== Large ribosomal subunit protein mL52 (mRpL52) in Drosophila melanogaster ==

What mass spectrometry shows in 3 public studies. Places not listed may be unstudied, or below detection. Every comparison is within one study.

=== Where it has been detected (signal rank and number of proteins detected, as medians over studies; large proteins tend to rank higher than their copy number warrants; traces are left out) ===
larva: no. 3100 of 5100 (2 studies, 2900 to 3300)
prepupa: no. 4400 of 6900 (1 study)

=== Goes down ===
dissected guts of adult female Drosophila melanogaster | P. entomophila infection (16 h) vs uninfected | quantified only in female uninfected (n=5)